**Pseudomonas aeruginosa gluQ (Glutamyl-Q tRNA(Asp) synthetase)**

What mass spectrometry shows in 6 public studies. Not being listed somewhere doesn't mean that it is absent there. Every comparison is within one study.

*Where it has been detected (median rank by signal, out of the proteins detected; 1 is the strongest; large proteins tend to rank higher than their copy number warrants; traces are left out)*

* cultured cells (Pseudomonas aeruginosa with Pseudomonas phage WCHPA-P1)  no. 2400 of 3400 (1 study)
* cultured cells  no. 2500 of 3900 (5 studies, 1000 to 2700)

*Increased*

* Pseudomonas aeruginosa UCBPP-PA14 cells in MOPS minimal medium; nutrient-replete growth vs 48 h nitrogen starvation: 1.5x (n=4)